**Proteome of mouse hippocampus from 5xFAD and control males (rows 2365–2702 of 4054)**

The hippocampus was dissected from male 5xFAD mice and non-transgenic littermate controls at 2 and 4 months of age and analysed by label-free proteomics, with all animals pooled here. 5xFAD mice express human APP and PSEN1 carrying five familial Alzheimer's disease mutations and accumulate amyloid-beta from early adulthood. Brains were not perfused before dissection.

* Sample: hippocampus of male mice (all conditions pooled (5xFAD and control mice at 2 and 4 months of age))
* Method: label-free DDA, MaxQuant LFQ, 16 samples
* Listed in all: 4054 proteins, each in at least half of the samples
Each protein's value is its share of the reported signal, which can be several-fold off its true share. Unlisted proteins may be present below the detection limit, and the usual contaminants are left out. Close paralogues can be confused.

rank,gene,name,amount (ppm),found_in
2365,Shmt2,"Serine hydroxymethyltransferase, mitochondrial",31,16/16
2366,Pde4d,"3',5'-cyclic-AMP phosphodiesterase 4D",31,16/16
2367,Scyl2,SCY1-like protein 2,30,16/16
2368,Edf1,Endothelial differentiation-related factor 1,30,16/16
2369,Prex1,"Phosphatidylinositol 3,4,5-trisphosphate-dependent Rac exchanger 1 protein",30,16/16
2370,Hsd17b11,Estradiol 17-beta-dehydrogenase 11,30,16/16
2371,Nudt2,Bis(5'-nucleosyl)-tetraphosphatase [asymmetrical],30,16/16
2372,Raph1,Ras association (RalGDS/AF-6) and pleckstrin homology domains 1,30,16/16
2373,Tmem132b,Transmembrane protein 132B,30,16/16
2374,Nhsl2,NHS-like protein 2,30,16/16
2375,Slmap,Sarcolemmal membrane-associated protein,30,16/16
2376,Wdr82,WD repeat-containing protein 82,30,16/16
2377,Tomm22,Mitochondrial import receptor subunit TOM22 homolog,30,16/16
2378,Pdp1,"[Pyruvate dehydrogenase [acetyl-transferring]]-phosphatase 1, mitochondrial",30,16/16
2379,Chd4,Chromodomain-helicase-DNA-binding protein 4,30,16/16
2380,Lrrtm1,Leucine-rich repeat transmembrane neuronal protein 1,30,16/16
2381,Synj2bp,Synaptojanin-2-binding protein,30,16/16
2382,Syt2,Synaptotagmin-2,30,16/16
2383,Fam210a,Protein FAM210A,30,15/16
2384,Ptp4a2,Protein tyrosine phosphatase type IVA 2,30,16/16
2385,Eif3m,Eukaryotic translation initiation factor 3 subunit M,30,16/16
2386,Dmd,Dystrophin,30,16/16
2387,Slirp,"SRA stem-loop-interacting RNA-binding protein, mitochondrial",30,16/16
2388,Kcnd3,A-type voltage-gated potassium channel KCND3,30,16/16
2389,Pabpc4,Polyadenylate-binding protein,30,16/16
2390,Bcap29,B-cell receptor-associated protein 29,30,16/16
2391,Cryzl1,Quinone oxidoreductase-like protein 1,30,16/16
2392,Wdr26,WD repeat-containing protein 26,30,16/16
2393,Ecpas,Proteasome adapter and scaffold protein ECM29,30,16/16
2394,Mtfr1l,Mitochondrial fission regulator 1-like,30,16/16
2395,Apeh,Acylamino-acid-releasing enzyme,30,15/16
2396,Wdr54,WD repeat-containing protein 54,30,16/16
2397,Mien1,Migration and invasion enhancer 1,30,16/16
2398,Grip1,Glutamate receptor-interacting protein 1,30,16/16
2399,Nans,N-acetylneuraminate-9-phosphate synthase,30,16/16
2400,Slc39a10,Zinc transporter ZIP10,30,16/16
2401,Wipi2,WD repeat domain phosphoinositide-interacting protein 2,29,16/16
2402,Cavin1,Caveolae-associated protein 1,29,16/16
2403,Cnpy2,Protein canopy homolog 2,29,16/16
2404,Aamdc,Mth938 domain-containing protein,29,16/16
2405,Opa3,Optic atrophy 3 protein homolog,29,16/16
2406,Mtnd1,NADH-ubiquinone oxidoreductase chain 1,29,16/16
2407,Maged1,Melanoma-associated antigen D1,29,16/16
2408,Capn1,Calpain-1 catalytic subunit,29,16/16
2409,Eif1ax,"Eukaryotic translation initiation factor 1A, X-chromosomal",29,16/16
2410,Nup93,Nuclear pore complex protein Nup93,29,16/16
2411,Tcea1,Transcription elongation factor A protein 1,29,16/16
2412,Taok2,Serine/threonine-protein kinase TAO2,29,16/16
2413,Lamtor3,Ragulator complex protein LAMTOR3,29,16/16
2414,Ephx2,Bifunctional epoxide hydrolase 2,29,16/16
2415,Adcy2,Adenylate cyclase type 2,29,16/16
2416,Robo2,Roundabout homolog 2,29,16/16
2417,Tars3,"Threonine--tRNA ligase 2, cytoplasmic",29,16/16
2418,Dtymk,Thymidylate kinase,29,16/16
2419,C2cd5,C2 domain-containing protein 5,29,16/16
2420,Akap12,A-kinase anchor protein 12,29,16/16
2421,Tf,Serotransferrin,29,16/16
2422,Gtf2i,General transcription factor II-I,29,16/16
2423,Rasgef1a,,29,16/16
2424,Lyrm4,LYR motif-containing protein 4,29,16/16
2425,Dcaf7,DDB1- and CUL4-associated factor 7,29,16/16
2426,Itm2c,Integral membrane protein 2C,29,16/16
2427,Eif5b,Eukaryotic translation initiation factor 5B,29,16/16
2428,F8a1,40-kDa huntingtin-associated protein,29,16/16
2429,Acbd6,Acyl-CoA-binding domain-containing protein 6,29,16/16
2430,Nrxn2,Neurexin-2,29,16/16
2431,Col1a2,Collagen alpha-2(I) chain,29,13/16
2432,Cck,Cholecystokinin,29,15/16
2433,Nck2,Cytoplasmic protein NCK2,29,16/16
2434,Chmp3,Charged multivesicular body protein 3,29,16/16
2435,Tsfm,"Elongation factor Ts, mitochondrial",29,16/16
2436,Jup,Junction plakoglobin,29,16/16
2437,Gnai3,Guanine nucleotide-binding protein G(i) subunit alpha-3,29,16/16
2438,Asl,Argininosuccinate lyase,29,16/16
2439,Sf3a2,Splicing factor 3A subunit 2,29,16/16
2440,Prrt3,Proline-rich transmembrane protein 3,29,16/16
2441,Trim46,Tripartite motif-containing protein 46,29,16/16
2442,Sf3a3,Splicing factor 3A subunit 3,28,16/16
2443,Vps18,Vacuolar protein sorting-associated protein 18 homolog,28,16/16
2444,Dgki,Diacylglycerol kinase iota,28,16/16
2445,Chmp1a,Charged multivesicular body protein 1a,28,16/16
2446,Ap3s1,AP-3 complex subunit sigma-1,28,16/16
2447,Pdxdc1,Pyridoxal-dependent decarboxylase domain-containing protein 1,28,16/16
2448,Esyt2,Extended synaptotagmin-2,28,16/16
2449,Nmt2,Glycylpeptide N-tetradecanoyltransferase 2,28,16/16
2450,Slc25a42,Mitochondrial coenzyme A transporter SLC25A42,28,16/16
2451,Mprip,Myosin phosphatase Rho-interacting protein,28,16/16
2452,Vac14,Protein VAC14 homolog,28,16/16
2453,Pef1,Peflin,28,16/16
2454,Akap7,A-kinase anchor protein 7 isoform gamma,28,11/16
2455,Purg,Purine-rich element-binding protein gamma,28,16/16
2456,Aip,AH receptor-interacting protein,28,16/16
2457,Gclm,Glutamate--cysteine ligase regulatory subunit,28,16/16
2458,Arl6ip1,ADP-ribosylation factor-like protein 6-interacting protein 1,28,16/16
2459,Grm1,Metabotropic glutamate receptor 1,28,16/16
2460,Cpt1a,"Carnitine O-palmitoyltransferase 1, liver isoform",28,16/16
2461,Abcb1a,ATP-dependent translocase ABCB1,28,16/16
2462,Wdr77,Methylosome protein WDR77,28,16/16
2463,Ubfd1,Ubiquitin domain-containing protein UBFD1,28,8/16
2464,Traf3,TNF receptor-associated factor 3,28,16/16
2465,Trappc6b,Trafficking protein particle complex subunit 6B,28,15/16
2466,Raly,RNA-binding protein Raly,28,16/16
2467,Iscu,Iron-sulfur cluster assembly enzyme ISCU,28,16/16
2468,Suclg2,"Succinate--CoA ligase [GDP-forming] subunit beta, mitochondrial",28,16/16
2469,Dock10,Dedicator of cytokinesis protein 10,28,16/16
2470,Cdip1,Cell death-inducing p53-target protein 1,28,15/16
2471,Ahsg,Alpha-2-HS-glycoprotein,28,16/16
2472,Zyx,Zyxin,28,16/16
2473,Mrtfb,Myocardin-related transcription factor B,28,16/16
2474,Timm8b,Mitochondrial import inner membrane translocase subunit Tim8 B,28,16/16
2475,Ppp2r5c,Serine/threonine-protein phosphatase 2A 56 kDa regulatory subunit gamma isoform,27,16/16
2476,Rasa3,Ras GTPase-activating protein 3,27,16/16
2477,Arhgef9,Rho guanine nucleotide exchange factor 9,27,16/16
2478,Dkk3,Dickkopf-related protein 3,27,16/16
2479,Dnajb4,DnaJ homolog subfamily B member 4,27,16/16
2480,Trappc5,Trafficking protein particle complex subunit 5,27,16/16
2481,Gmpr2,GMP reductase 2,27,16/16
2482,Bub3,Mitotic checkpoint protein BUB3,27,16/16
2483,Ftl1,Ferritin light chain 1,27,16/16
2484,Acsf3,"Malonate--CoA ligase ACSF3, mitochondrial",27,16/16
2485,Hdac2,Histone deacetylase 2,27,16/16
2486,Kpna4,Importin subunit alpha-3,27,16/16
2487,Carm1,Histone-arginine methyltransferase CARM1,27,16/16
2488,Cisd3,"CDGSH iron-sulfur domain-containing protein 3, mitochondrial",27,16/16
2489,L2hgdh,"L-2-hydroxyglutarate dehydrogenase, mitochondrial",27,16/16
2490,Eif3k,Eukaryotic translation initiation factor 3 subunit K,27,16/16
2491,Cald1,Caldesmon 1,27,16/16
2492,Sltm,SAFB-like transcription modulator,27,16/16
2493,Fgg,Fibrinogen gamma chain,27,16/16
2494,Cfap36,Cilia- and flagella-associated protein 36,27,16/16
2495,Nav1,Neuron navigator 1,27,16/16
2496,Cnbp,CCHC-type zinc finger nucleic acid binding protein,27,16/16
2497,Agpat4,1-acyl-sn-glycerol-3-phosphate acyltransferase delta,27,16/16
2498,Syap1,Synapse-associated protein 1,27,16/16
2499,Rpl38,Large ribosomal subunit protein eL38,27,16/16
2500,Chm,Rab proteins geranylgeranyltransferase component A 1,27,16/16
2501,Vps33b,Vacuolar protein sorting-associated protein 33B,27,16/16
2502,Oscp1,Protein OSCP1,27,16/16
2503,Apc,Adenomatous polyposis coli protein,27,16/16
2504,Ncln,BOS complex subunit NCLN,27,16/16
2505,Slc6a7,Sodium-dependent proline transporter,27,16/16
2506,Cpsf6,Cleavage and polyadenylation specificity factor subunit 6,27,16/16
2507,Ccny,Cyclin-Y,27,16/16
2508,Ica1,Islet cell autoantigen 1,27,16/16
2509,Prkag2,5'-AMP-activated protein kinase subunit gamma-2,27,16/16
2510,Cdk18,Cyclin-dependent kinase 18,27,16/16
2511,Hsdl2,Hydroxysteroid dehydrogenase-like protein 2,27,16/16
2512,Pcdh9,Protocadherin 9,27,16/16
2513,Armc8,Armadillo repeat-containing protein 8,26,16/16
2514,Tial1,Nucleolysin TIAR,26,15/16
2515,Pabpn1,Polyadenylate-binding protein 2,26,16/16
2516,Slc25a10,Mitochondrial dicarboxylate carrier,26,16/16
2517,Ccdc88a,Girdin,26,16/16
2518,Txndc5,Thioredoxin domain-containing protein 5,26,16/16
2519,Gabrb1,Gamma-aminobutyric acid receptor subunit beta-1,26,16/16
2520,Dctn6,Dynactin subunit 6,26,16/16
2521,Rab11fip2,Rab11 family-interacting protein 2,26,16/16
2522,Sez6l,Seizure 6-like protein,26,16/16
2523,Fam171a2,Protein FAM171A2,26,16/16
2524,Osbpl6,Oxysterol-binding protein-related protein 6,26,16/16
2525,Dgke,Diacylglycerol kinase epsilon,26,16/16
2526,Ptbp1,Polypyrimidine tract-binding protein 1,26,16/16
2527,Rgs7bp,Regulator of G-protein signaling 7-binding protein,26,16/16
2528,Arhgap12,Rho GTPase-activating protein 12,26,15/16
2529,Fga,Fibrinogen alpha chain,26,16/16
2530,Abcf2,ATP-binding cassette sub-family F member 2,26,16/16
2531,Ric8a,Chaperone Ric-8A,26,16/16
2532,Fn3k,Fructosamine-3-kinase,26,16/16
2533,Rabgap1l,Rab GTPase-activating protein 1-like,26,16/16
2534,Gfer,FAD-linked sulfhydryl oxidase ALR,26,16/16
2535,Ctnna1,Catenin alpha-1,26,16/16
2536,Sgsm1,Small G protein signaling modulator 1,26,16/16
2537,Ttll12,Tubulin--tyrosine ligase-like protein 12,26,16/16
2538,Cdc42ep4,Cdc42 effector protein 4,26,16/16
2539,Atl3,Atlastin-3,26,16/16
2540,Nmral1,NmrA-like family domain-containing protein 1,26,16/16
2541,Lman2,Vesicular integral-membrane protein VIP36,26,16/16
2542,Ube2z,Ubiquitin-conjugating enzyme E2 Z,26,16/16
2543,Atp13a1,Endoplasmic reticulum transmembrane helix translocase,26,16/16
2544,Pnpla8,Calcium-independent phospholipase A2-gamma,26,16/16
2545,Dnajc13,DnaJ heat shock protein family (Hsp40) member C13,26,16/16
2546,Inpp5a,Inositol polyphosphate-5-phosphatase A,26,16/16
2547,Ewsr1,RNA-binding protein EWS,26,16/16
2548,Nfu1,"NFU1 iron-sulfur cluster scaffold homolog, mitochondrial",26,16/16
2549,Gpcpd1,Glycerophosphocholine phosphodiesterase GPCPD1,25,16/16
2550,Psme2,Proteasome activator complex subunit 2,25,16/16
2551,Papss1,Bifunctional 3'-phosphoadenosine 5'-phosphosulfate synthase 1,25,16/16
2552,Lypla1,Acyl-protein thioesterase 1,25,16/16
2553,Thnsl1,Threonine synthase-like 1,25,16/16
2554,Mtfp1,Mitochondrial fission process protein 1,25,16/16
2555,Evi5l,Ecotropic viral integration site 5 like,25,16/16
2556,Rbfox3,RNA binding protein fox-1 homolog 3,25,16/16
2557,Pam,Peptidyl-glycine alpha-amidating monooxygenase,25,16/16
2558,Ccdc22,Coiled-coil domain-containing protein 22,25,16/16
2559,Map3k5,Mitogen-activated protein kinase kinase kinase 5,25,14/16
2560,Pitpnc1,Cytoplasmic phosphatidylinositol transfer protein 1,25,16/16
2561,Trp53i11,Tumor protein p53-inducible protein 11,25,14/16
2562,Gcdh,"Glutaryl-CoA dehydrogenase, mitochondrial",25,16/16
2563,Lrrc4b,Leucine-rich repeat-containing protein 4B,25,16/16
2564,Q8C3W1,Uncharacterized protein C1orf198 homolog,25,16/16
2565,Katnb1,Katanin p80 WD40 repeat-containing subunit B1,25,16/16
2566,Ptges2,Prostaglandin E synthase 2,25,16/16
2567,Lamp1,Lysosome-associated membrane glycoprotein 1,25,16/16
2568,Ssr4,Translocon-associated protein subunit delta,25,16/16
2569,Ylpm1,YLP motif-containing protein 1,25,16/16
2570,Top1,DNA topoisomerase 1,25,16/16
2571,Fhl2,Four and a half LIM domains protein 2,25,16/16
2572,Arfgef1,Brefeldin A-inhibited guanine nucleotide-exchange protein 1,25,16/16
2573,Faim2,Protein lifeguard 2,25,16/16
2574,Cmbl,Carboxymethylenebutenolidase homolog,25,16/16
2575,Itm2b,Integral membrane protein 2B,25,16/16
2576,Suox,"Sulfite oxidase, mitochondrial",25,16/16
2577,Acan,Aggrecan core protein,25,16/16
2578,Rab23,Ras-related protein Rab-23,25,16/16
2579,Fam169a,Soluble lamin-associated protein of 75 kDa,25,16/16
2580,Anln,Anillin,25,15/16
2581,Chmp1b2,Charged multivesicular body protein 1B2,25,15/16
2582,Tmed9,Transmembrane emp24 domain-containing protein 9,25,16/16
2583,Stx16,Syntaxin-16,25,16/16
2584,Hccs,Holocytochrome c-type synthase,25,13/16
2585,Cmtm5,CKLF-like MARVEL transmembrane domain-containing protein 5,25,13/16
2586,G3bp1,Ras GTPase-activating protein-binding protein 1,25,16/16
2587,Strip1,Striatin-interacting protein 1,25,16/16
2588,Vti1b,Vesicle transport through interaction with t-SNAREs homolog 1B,24,16/16
2589,Snrpc,U1 small nuclear ribonucleoprotein C,24,16/16
2590,Cluh,Clustered mitochondria protein homolog,24,16/16
2591,Pip5k1a,Phosphatidylinositol 4-phosphate 5-kinase type-1 alpha,24,16/16
2592,Gpx1,Glutathione peroxidase 1,24,16/16
2593,Aimp2,Aminoacyl tRNA synthase complex-interacting multifunctional protein 2,24,16/16
2594,Gstm7,Glutathione S-transferase Mu 7,24,16/16
2595,Akap10,"A-kinase anchor protein 10, mitochondrial",24,16/16
2596,Lsm14a,Protein LSM14 homolog A,24,16/16
2597,Eef1e1,Eukaryotic translation elongation factor 1 epsilon-1,24,16/16
2598,Sarm1,NAD(+) hydrolase SARM1,24,16/16
2599,Hnmt,Histamine N-methyltransferase,24,15/16
2600,Cpne2,Copine-2,24,16/16
2601,Gtpbp1,GTP-binding protein 1,24,16/16
2602,Scrg1,Scrapie-responsive protein 1,24,15/16
2603,Naa50,N-alpha-acetyltransferase 50,24,16/16
2604,Ndufa3,NADH dehydrogenase [ubiquinone] 1 alpha subcomplex subunit 3,24,11/16
2605,Mboat7,Membrane-bound acylglycerophosphatidylinositol O-acyltransferase MBOAT7,24,16/16
2606,Fnbp1,Formin-binding protein 1,24,16/16
2607,Bola1,BolA-like protein 1,24,16/16
2608,C1qa,Complement C1q subcomponent subunit A,24,16/16
2609,Aplp2,Amyloid beta precursor like protein 2,24,16/16
2610,Arfgap2,ADP-ribosylation factor GTPase-activating protein 2,24,16/16
2611,Fam171b,Protein FAM171B,24,15/16
2612,Brcc3,Lys-63-specific deubiquitinase BRCC36,24,16/16
2613,Nploc4,Nuclear protein localization protein 4 homolog,24,16/16
2614,Ufm1,Ubiquitin-fold modifier 1,24,16/16
2615,Man2c1,Alpha-mannosidase 2C1,24,16/16
2616,Gfm1,"Elongation factor G, mitochondrial",24,16/16
2617,Uba6,Ubiquitin-like modifier-activating enzyme 6,24,16/16
2618,Larp1,La-related protein 1,24,16/16
2619,Stt3a,Dolichyl-diphosphooligosaccharide--protein glycosyltransferase subunit STT3A,24,16/16
2620,Tsnax,Translin-associated protein X,24,16/16
2621,Magi1,"Membrane-associated guanylate kinase, WW and PDZ domain-containing protein 1",24,16/16
2622,Ddx42,ATP-dependent RNA helicase DDX42,24,16/16
2623,Ncoa5,Nuclear receptor coactivator 5,24,16/16
2624,Rasal2,RAS protein activator like 2,24,16/16
2625,Srsf5,Serine/arginine-rich splicing factor 5,24,15/16
2626,Rasa1,Ras GTPase-activating protein 1,24,16/16
2627,Gstk1,Glutathione S-transferase kappa 1,23,16/16
2628,Tkfc,Triokinase/FMN cyclase,23,16/16
2629,Elmod1,ELMO domain-containing protein 1,23,16/16
2630,Gng4,Guanine nucleotide-binding protein G(I)/G(S)/G(O) subunit gamma-4,23,16/16
2631,Msra,Mitochondrial peptide methionine sulfoxide reductase,23,16/16
2632,Mblac2,Acyl-coenzyme A thioesterase MBLAC2,23,16/16
2633,Slc39a6,Zinc transporter ZIP6,23,16/16
2634,Snrpf,Small nuclear ribonucleoprotein F,23,16/16
2635,Cp,Ceruloplasmin,23,16/16
2636,Mcee,"Methylmalonyl-CoA epimerase, mitochondrial",23,15/16
2637,Slc17a6,Vesicular glutamate transporter 2,23,15/16
2638,Adcy1,Adenylate cyclase type 1,23,16/16
2639,Tsr2,Pre-rRNA-processing protein TSR2 homolog,23,16/16
2640,Gmds,"GDP-mannose 4,6 dehydratase",23,16/16
2641,Acy1,Aminoacylase-1,23,15/16
2642,Sdr39u1,Epimerase family protein SDR39U1,23,16/16
2643,Slc25a27,Mitochondrial uncoupling protein 4,23,16/16
2644,Diaph1,Protein diaphanous homolog 1,23,16/16
2645,Vti1a,Vesicle transport through interaction with t-SNAREs homolog 1A,23,16/16
2646,Pnn,Pinin,23,16/16
2647,Tagln,Transgelin,23,13/16
2648,Ndufaf2,NADH dehydrogenase [ubiquinone] 1 alpha subcomplex assembly factor 2,23,16/16
2649,Pcdh10,OL-protocadherin isoform,23,13/16
2650,Hmgn5,High mobility group nucleosome-binding domain-containing protein 5,23,16/16
2651,Ccdc93,Coiled-coil domain-containing protein 93,23,16/16
2652,Inpp5j,"Phosphatidylinositol 4,5-bisphosphate 5-phosphatase A",23,15/16
2653,Prodh,"Proline dehydrogenase 1, mitochondrial",23,16/16
2654,Stxbp3,Syntaxin-binding protein 3,23,16/16
2655,Tagln2,Transgelin-2,23,16/16
2656,Lgi3,Leucine-rich repeat LGI family member 3,23,16/16
2657,Pdzd8,PDZ domain-containing protein 8,23,16/16
2658,Fahd1,"Oxaloacetate tautomerase FAHD1, mitochondrial",23,16/16
2659,Diras1,GTP-binding protein Di-Ras1,23,16/16
2660,Dhx30,ATP-dependent RNA helicase DHX30,23,16/16
2661,Rem2,GTP-binding protein REM 2,23,16/16
2662,Smc1a,Structural maintenance of chromosomes protein 1A,23,16/16
2663,Chchd4,Mitochondrial intermembrane space import and assembly protein 40,23,13/16
2664,Txndc17,Thioredoxin domain-containing protein 17,23,16/16
2665,Slc4a1,Band 3 anion transport protein,23,16/16
2666,Tbcc,Tubulin-specific chaperone C,23,16/16
2667,Dmwd,Dystrophia myotonica WD repeat-containing protein,23,16/16
2668,Acox1,Peroxisomal acyl-coenzyme A oxidase 1,23,16/16
2669,Ankmy2,Ankyrin repeat and MYND domain-containing protein 2,23,16/16
2670,Kcnj3,G protein-activated inward rectifier potassium channel 1,23,16/16
2671,Rae1,mRNA export factor,22,16/16
2672,Ero1a,ERO1-like protein alpha,22,16/16
2673,Dnajb2,DnaJ homolog subfamily B member 2,22,16/16
2674,Csnk1g3,Casein kinase I isoform gamma-3,22,16/16
2675,Sphkap,A-kinase anchor protein SPHKAP,22,16/16
2676,Hdac6,Protein deacetylase HDAC6,22,16/16
2677,Cc2d1a,Coiled-coil and C2 domain-containing protein 1A,22,16/16
2678,Crtc1,CREB-regulated transcription coactivator 1,22,16/16
2679,Bckdha,"2-oxoisovalerate dehydrogenase subunit alpha, mitochondrial",22,16/16
2680,Reps2,RalBP1-associated Eps domain-containing protein 2,22,16/16
2681,Gga1,ADP-ribosylation factor-binding protein GGA1,22,16/16
2682,RtcA,RNA 3'-terminal phosphate cyclase,22,15/16
2683,Cbarp,Voltage-dependent calcium channel beta subunit-associated regulatory protein,22,16/16
2684,Timm10b,Mitochondrial import inner membrane translocase subunit Tim10 B,22,16/16
2685,Edc4,Enhancer of mRNA-decapping protein 4,22,16/16
2686,Oxsr1,Serine/threonine-protein kinase OSR1,22,16/16
2687,Q91V76,Ester hydrolase C11orf54 homolog,22,16/16
2688,Flii,Protein flightless-1 homolog,22,16/16
2689,Acss1,"Acetyl-coenzyme A synthetase 2-like, mitochondrial",22,16/16
2690,Sirt5,"NAD-dependent protein deacylase sirtuin-5, mitochondrial",22,16/16
2691,Vps25,Vacuolar protein-sorting-associated protein 25,22,16/16
2692,Ilk,Scaffold protein ILK,22,16/16
2693,Emd,Emerin,22,15/16
2694,Sumo1,Small ubiquitin-related modifier 1,22,15/16
2695,Matn4,Matrilin-4,22,16/16
2696,Gabrb3,Gamma-aminobutyric acid receptor subunit beta-3,22,16/16
2697,Eif2b2,Translation initiation factor eIF2B subunit beta,22,16/16
2698,Hpx,Hemopexin,22,16/16
2699,Pten,"Phosphatidylinositol 3,4,5-trisphosphate 3-phosphatase and dual-specificity protein phosphatase PTEN",22,16/16
2700,Adgrb2,Adhesion G protein-coupled receptor B2,22,16/16
2701,Mbnl2,Muscleblind-like protein 2,22,15/16
2702,Pafah1b3,Platelet-activating factor acetylhydrolase IB subunit alpha1,22,16/16